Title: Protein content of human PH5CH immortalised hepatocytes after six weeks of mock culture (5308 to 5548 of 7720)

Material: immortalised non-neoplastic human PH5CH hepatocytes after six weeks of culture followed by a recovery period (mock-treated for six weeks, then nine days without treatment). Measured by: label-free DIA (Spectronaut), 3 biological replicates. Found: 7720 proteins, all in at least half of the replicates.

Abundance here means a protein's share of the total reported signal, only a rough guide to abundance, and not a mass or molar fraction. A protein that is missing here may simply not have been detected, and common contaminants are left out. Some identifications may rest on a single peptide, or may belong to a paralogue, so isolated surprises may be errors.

ZCCHC4 rRNA N(6)-adenosine-methyltransferase ZCCHC4	9.7 ppm
KCTD3 BTB/POZ domain-containing protein KCTD3	9.7 ppm
NSD2 Histone-lysine N-methyltransferase NSD2	9.7 ppm
RNF187 E3 ubiquitin-protein ligase RNF187	9.7 ppm
DIP2A Disco-interacting protein 2 homolog A	9.7 ppm
B4GALT4 Beta-1,4-galactosyltransferase 4	9.7 ppm
EPN3 Epsin-3	9.7 ppm
EAPP E2F-associated phosphoprotein	9.7 ppm
TRPT1 tRNA 2'-phosphotransferase 1	9.7 ppm
FASTKD3 FAST kinase domain-containing protein 3, mitochondrial	9.7 ppm
INO80C INO80 complex subunit C	9.7 ppm
CTH Cystathionine gamma-lyase	9.7 ppm
ELL2 RNA polymerase II elongation factor ELL2	9.6 ppm, seen in 2 of 3
SIRT1 NAD-dependent protein deacetylase sirtuin-1	9.6 ppm
ALKBH7 Alpha-ketoglutarate-dependent dioxygenase alkB homolog 7, mitochondrial	9.6 ppm
MAEA E3 ubiquitin-protein transferase MAEA	9.6 ppm
STARD10 START domain-containing protein 10	9.6 ppm
OPTN Optineurin	9.6 ppm
DCAF5 DDB1- and CUL4-associated factor 5	9.6 ppm
ZFAND2B AN1-type zinc finger protein 2B	9.6 ppm
ANK1 Ankyrin-1	9.6 ppm
FBH1 F-box DNA helicase 1	9.6 ppm
TMA16 Translation machinery-associated protein 16	9.6 ppm
SUV39H1 Histone-lysine N-methyltransferase SUV39H1	9.6 ppm
PRC1 Protein regulator of cytokinesis 1	9.6 ppm
TERF2 Telomeric repeat-binding factor 2	9.6 ppm
RILPL1 RILP-like protein 1	9.6 ppm
ALPP Alkaline phosphatase, placental type	9.6 ppm
BAP1 Ubiquitin carboxyl-terminal hydrolase BAP1	9.6 ppm
BBX HMG box transcription factor BBX	9.6 ppm
HELZ2 3'-5' exoribonuclease HELZ2	9.5 ppm
AFAP1L1 Actin filament-associated protein 1-like 1	9.5 ppm
SPOP Speckle-type POZ protein	9.5 ppm, seen in 2 of 3
ENOSF1 Mitochondrial enolase superfamily member 1	9.5 ppm
CSPG4 Chondroitin sulfate proteoglycan 4	9.5 ppm
ACSS2 Acetyl-coenzyme A synthetase, cytoplasmic	9.5 ppm
PANK3 Pantothenate kinase 3	9.5 ppm, seen in 2 of 3
FAM111B Serine protease FAM111B	9.5 ppm
ENG Endoglin	9.5 ppm
CDCA7 Cell division cycle-associated protein 7	9.5 ppm
IRAK1 Interleukin-1 receptor-associated kinase 1	9.5 ppm
NBR1 Next to BRCA1 gene 1 protein	9.5 ppm
SKA2 Spindle and kinetochore-associated protein 2	9.5 ppm
TARBP1 tRNA (guanosine(18)-2'-O)-methyltransferase TARBP1	9.5 ppm
MITD1 MIT domain-containing protein 1	9.5 ppm
PPDPF Pancreatic progenitor cell differentiation and proliferation factor	9.5 ppm, seen in 2 of 3
TMEM41B Transmembrane protein 41B	9.5 ppm
METTL5 rRNA N(6)-adenosine-methyltransferase METTL5	9.5 ppm
SPAG5 Sperm-associated antigen 5	9.5 ppm
UBAP1 Ubiquitin-associated protein 1	9.5 ppm
MYO10 Unconventional myosin-X	9.5 ppm
C19orf47 Uncharacterized protein C19orf47	9.5 ppm
FBXO7 F-box only protein 7	9.5 ppm
LYRM7 Complex III assembly factor LYRM7	9.5 ppm, seen in 2 of 3
AKT1 RAC-alpha serine/threonine-protein kinase	9.5 ppm
FARS2 Phenylalanine--tRNA ligase, mitochondrial	9.5 ppm
OSBPL2 Oxysterol-binding protein-related protein 2	9.5 ppm
C7orf25 UPF0415 protein C7orf25	9.5 ppm
TIMM17B Mitochondrial import inner membrane translocase subunit Tim17-B	9.5 ppm
CDK5RAP1 Mitochondrial tRNA methylthiotransferase CDK5RAP1	9.5 ppm
RMC1 Regulator of MON1-CCZ1 complex	9.5 ppm
PTPMT1 Phosphatidylglycerophosphatase and protein-tyrosine phosphatase 1	9.5 ppm
MAPK1IP1L MAPK-interacting and spindle-stabilizing protein-like	9.4 ppm
DSG2 Desmoglein-2	9.4 ppm
SPARC SPARC	9.4 ppm
CBR4 3-oxoacyl-[acyl-carrier-protein] reductase	9.4 ppm
DDX11 ATP-dependent DNA helicase DDX11	9.4 ppm
GEMIN7 Gem-associated protein 7	9.4 ppm
SRPRA Signal recognition particle receptor subunit alpha	9.4 ppm
ZDHHC20 Palmitoyltransferase ZDHHC20	9.4 ppm
TMBIM1 Protein lifeguard 3	9.4 ppm
LIMD1 LIM domain-containing protein 1	9.4 ppm
HAUS1 HAUS augmin-like complex subunit 1	9.4 ppm
IGFBP1 Insulin-like growth factor-binding protein 1	9.4 ppm
DVL1 Segment polarity protein dishevelled homolog DVL-1	9.4 ppm
FZD6 Frizzled-6	9.4 ppm
CYP1B1 Cytochrome P450 1B1	9.4 ppm
HPDL 4-hydroxyphenylpyruvate dioxygenase-like protein	9.4 ppm
TM7SF3 Transmembrane 7 superfamily member 3	9.4 ppm
NOSTRIN Nostrin	9.4 ppm, seen in 2 of 3
NFIC Nuclear factor 1 C-type	9.4 ppm
ICE2 Little elongation complex subunit 2	9.3 ppm
RNF13 E3 ubiquitin-protein ligase RNF13	9.3 ppm
LMBRD2 G-protein coupled receptor-associated protein LMBRD2	9.3 ppm
ARRB2 Beta-arrestin-2	9.3 ppm
MED27 Mediator of RNA polymerase II transcription subunit 27	9.3 ppm
ABHD4 (Lyso)-N-acylphosphatidylethanolamine lipase	9.3 ppm
KIAA1191 Putative monooxygenase p33MONOX	9.3 ppm
DHRS11 Dehydrogenase/reductase SDR family member 11	9.3 ppm
GOLPH3 Golgi phosphoprotein 3	9.3 ppm
NMT2 Glycylpeptide N-tetradecanoyltransferase 2	9.3 ppm
KLHL7 Kelch-like protein 7	9.3 ppm
RAB3D Ras-related protein Rab-3D	9.3 ppm
ATG2B Autophagy-related protein 2 homolog B	9.3 ppm
LAGE3 EKC/KEOPS complex subunit LAGE3	9.3 ppm
PLEKHA1 Pleckstrin homology domain-containing family A member 1	9.3 ppm
LRRC8A Volume-regulated anion channel subunit LRRC8A	9.3 ppm
DCAF8 DDB1- and CUL4-associated factor 8	9.3 ppm
TRAPPC12 Trafficking protein particle complex subunit 12	9.3 ppm
PTX3 Pentraxin-related protein PTX3	9.2 ppm
SLC12A9 Solute carrier family 12 member 9	9.2 ppm
ARRB1 Beta-arrestin-1	9.2 ppm
WDR91 WD repeat-containing protein 91	9.2 ppm
CROT Peroxisomal carnitine O-octanoyltransferase	9.2 ppm
LY6K Lymphocyte antigen 6K	9.2 ppm
PMS2P11 Putative postmeiotic segregation increased 2-like protein 11	9.2 ppm
PDK1 [Pyruvate dehydrogenase (acetyl-transferring)] kinase isozyme 1, mitochondrial	9.2 ppm
GLCCI1 Glucocorticoid-induced transcript 1 protein	9.2 ppm
JADE1 Protein Jade-1	9.2 ppm
LATS1 Serine/threonine-protein kinase LATS1	9.2 ppm
NDST1 Bifunctional heparan sulfate N-deacetylase/N-sulfotransferase 1	9.2 ppm
PPP4R2 Serine/threonine-protein phosphatase 4 regulatory subunit 2	9.2 ppm
DENND5A DENN domain-containing protein 5A	9.2 ppm
ROR1 Inactive tyrosine-protein kinase transmembrane receptor ROR1	9.2 ppm
SULT1A3/SULT1A4 Sulfotransferase 1A3	9.2 ppm
KAT8 Histone acetyltransferase KAT8	9.2 ppm
CRIPT Cysteine-rich PDZ-binding protein	9.2 ppm
ATRN Attractin	9.2 ppm
OSGEPL1 tRNA N6-adenosine threonylcarbamoyltransferase, mitochondrial	9.2 ppm
PRPF39 Pre-mRNA-processing factor 39	9.2 ppm
ZC3H8 Zinc finger CCCH domain-containing protein 8	9.2 ppm
FUT11 GDP-fucose protein O-fucosyltransferase 4	9.2 ppm
HDHD3 Haloacid dehalogenase-like hydrolase domain-containing protein 3	9.2 ppm
TFDP1 Transcription factor Dp-1	9.2 ppm
CD109 CD109 antigen	9.2 ppm
RSRC1 Serine/Arginine-related protein 53	9.2 ppm
VPS26C Vacuolar protein sorting-associated protein 26C	9.2 ppm
BAG4 BAG family molecular chaperone regulator 4	9.2 ppm
HMGCL Hydroxymethylglutaryl-CoA lyase, mitochondrial	9.2 ppm
CCDC88A Girdin	9.2 ppm
OSBPL5 Oxysterol-binding protein-related protein 5	9.2 ppm
PDE1C Dual specificity calcium/calmodulin-dependent 3',5'-cyclic nucleotide phosphodiesterase 1C	9.2 ppm
LAPTM4A Lysosomal-associated transmembrane protein 4A	9.1 ppm
KNTC1 Kinetochore-associated protein 1	9.1 ppm
CTCF Transcriptional repressor CTCF	9.1 ppm
ABCC5 ATP-binding cassette sub-family C member 5	9.1 ppm
MACIR Macrophage immunometabolism regulator	9.1 ppm
ZFAND3 AN1-type zinc finger protein 3	9.1 ppm
DGKZ Diacylglycerol kinase zeta	9.1 ppm
METTL17 Ribosome assembly protein METTL17, mitochondrial	9.1 ppm
STXBP4 Syntaxin-binding protein 4	9.1 ppm
FLCN Folliculin	9.1 ppm
ATXN1L Ataxin-1-like	9.1 ppm
NRBP2 Nuclear receptor-binding protein 2	9.1 ppm
MTFR2 Mitochondrial fission regulator 2	9.1 ppm
TCF12 Transcription factor 12	9.1 ppm
SFT2D3 Vesicle transport protein SFT2C	9.1 ppm
CCDC102A Coiled-coil domain-containing protein 102A	9.1 ppm
PLXNA2 Plexin-A2	9.1 ppm
PTPRJ Receptor-type tyrosine-protein phosphatase eta	9.1 ppm
TMEM259 Membralin	9.1 ppm
ZNF609 Zinc finger protein 609	9.1 ppm
CLK1 Dual specificity protein kinase CLK1	9.1 ppm
CDC25C M-phase inducer phosphatase 3	9.1 ppm
MAGED1 Melanoma-associated antigen D1	9.1 ppm
TUT1 Speckle targeted PIP5K1A-regulated poly(A) polymerase	9 ppm
RCOR1 REST corepressor 1	9 ppm
TBC1D10A TBC1 domain family member 10A	9 ppm
EPM2AIP1 EPM2A-interacting protein 1	9 ppm
XPA DNA repair protein complementing XP-A cells	9 ppm
ZNF316 Zinc finger protein 316	9 ppm
ANAPC16 Anaphase-promoting complex subunit 16	9 ppm
TPRG1L Tumor protein p63-regulated gene 1-like protein	9 ppm
DDX31 ATP-dependent DNA helicase DDX31	9 ppm
MLST8 Target of rapamycin complex subunit LST8	9 ppm
HINT3 Adenosine 5'-monophosphoramidase HINT3	9 ppm
SURF6 Surfeit locus protein 6	9 ppm
CDKN2AIPNL CDKN2AIP N-terminal-like protein	9 ppm
PRKCI Protein kinase C iota type	9 ppm
ATP2C1 Calcium-transporting ATPase type 2C member 1	9 ppm
DOCK11 Dedicator of cytokinesis protein 11	9 ppm
CHD9 Chromodomain-helicase-DNA-binding protein 9	9 ppm
TTC13 Tetratricopeptide repeat protein 13	9 ppm
FBXO28 F-box only protein 28	9 ppm
SLBP Histone RNA hairpin-binding protein	9 ppm
ARID1B AT-rich interactive domain-containing protein 1B	9 ppm
ZFHX4 Zinc finger homeobox protein 4	9 ppm
GON7 EKC/KEOPS complex subunit GON7	9 ppm
L1CAM Neural cell adhesion molecule L1	9 ppm
DEPDC1B DEP domain-containing protein 1B	9 ppm
ZWILCH Protein zwilch homolog	8.9 ppm
ASL Argininosuccinate lyase	8.9 ppm
TTPAL Alpha-tocopherol transfer protein-like	8.9 ppm
TAF15 TATA-binding protein-associated factor 2N	8.9 ppm
SETDB1 Histone-lysine N-methyltransferase SETDB1	8.9 ppm
IL1RAP Interleukin-1 receptor accessory protein	8.9 ppm
MCRIP1 Mapk-regulated corepressor-interacting protein 1	8.9 ppm
TAF9B Transcription initiation factor TFIID subunit 9B	8.9 ppm
GPBP1 Vasculin	8.9 ppm
NBAS NBAS subunit of NRZ tethering complex	8.9 ppm
NISCH Nischarin	8.9 ppm
DEF6 Differentially expressed in FDCP 6 homolog	8.9 ppm
COMMD10 COMM domain-containing protein 10	8.9 ppm
WDR75 WD repeat-containing protein 75	8.9 ppm
TMTC3 Protein O-mannosyl-transferase TMTC3	8.9 ppm
EIF2AK4 eIF-2-alpha kinase GCN2	8.9 ppm
PNPLA2 Patatin-like phospholipase domain-containing protein 2	8.9 ppm
FASTKD1 FAST kinase domain-containing protein 1, mitochondrial	8.9 ppm
ORMDL3 ORM1-like protein 3	8.9 ppm
H6PD GDH/6PGL endoplasmic bifunctional protein	8.9 ppm
CNOT7 CCR4-NOT transcription complex subunit 7	8.9 ppm
RBMXL1 RNA binding motif protein, X-linked-like-1	8.8 ppm
AP4B1 AP-4 complex subunit beta-1	8.8 ppm
FBXO4 F-box only protein 4	8.8 ppm
GAB1 GRB2-associated-binding protein 1	8.8 ppm
MAN2B2 Epididymis-specific alpha-mannosidase	8.8 ppm
TM7SF2 Delta(14)-sterol reductase TM7SF2	8.8 ppm
CTNNAL1 Alpha-catulin	8.8 ppm
CDCA2 Cell division cycle-associated protein 2	8.8 ppm
NFKBIA NF-kappa-B inhibitor alpha	8.8 ppm
CFI Complement factor I	8.8 ppm
COA4 Cytochrome c oxidase assembly factor 4 homolog, mitochondrial	8.8 ppm
NPHP4 Nephrocystin-4	8.8 ppm, seen in 2 of 3
OSTM1 Osteopetrosis-associated transmembrane protein 1	8.8 ppm, seen in 2 of 3
KDM5C Lysine-specific demethylase 5C	8.8 ppm
WDR62 WD repeat-containing protein 62	8.7 ppm
GCHFR GTP cyclohydrolase 1 feedback regulatory protein	8.7 ppm
IFRD2 Interferon-related developmental regulator 2	8.7 ppm
PRPF18 Pre-mRNA-splicing factor 18	8.7 ppm
KIDINS220 Kinase D-interacting substrate of 220 kDa	8.7 ppm
ITGB5 Integrin beta-5	8.7 ppm
TLK2 Serine/threonine-protein kinase tousled-like 2	8.7 ppm
UBP1 Upstream-binding protein 1	8.7 ppm
PTGR2 Prostaglandin reductase 2	8.7 ppm
CENPU Centromere protein U	8.7 ppm
APPL2 DCC-interacting protein 13-beta	8.7 ppm
PROSER2 Proline and serine-rich protein 2	8.7 ppm
CYBC1 Cytochrome b-245 chaperone 1	8.7 ppm
DGKA Diacylglycerol kinase alpha	8.7 ppm
TCF20 Transcription factor 20	8.7 ppm
ANO6 Anoctamin-6	8.7 ppm
PIAS2 E3 SUMO-protein ligase PIAS2	8.7 ppm
ST3GAL4 CMP-N-acetylneuraminate-beta-galactosamide-alpha-2,3-sialyltransferase 4	8.7 ppm
LDAH Lipid droplet-associated hydrolase	8.7 ppm
BGN Biglycan	8.7 ppm
SUPT20H Transcription factor SPT20 homolog	8.7 ppm
CCNL2 Cyclin-L2	8.7 ppm
TAF4 Transcription initiation factor TFIID subunit 4	8.7 ppm
FAM136A Protein FAM136A	8.7 ppm
CLU Clusterin	8.7 ppm
SPP2 Secreted phosphoprotein 24	8.7 ppm